Title: Rattus norvegicus CEBPZ opposite strand (Cebpzos)

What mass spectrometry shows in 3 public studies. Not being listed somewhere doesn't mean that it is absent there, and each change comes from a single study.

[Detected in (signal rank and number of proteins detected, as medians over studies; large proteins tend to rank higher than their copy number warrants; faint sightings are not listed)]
  heart left ventricle	#1900 of 3400 (1 study)
  cardiomyocytes	#2700 of 4000 (1 study)
  atrial cardiomyocytes	#3000 of 4400 (1 study)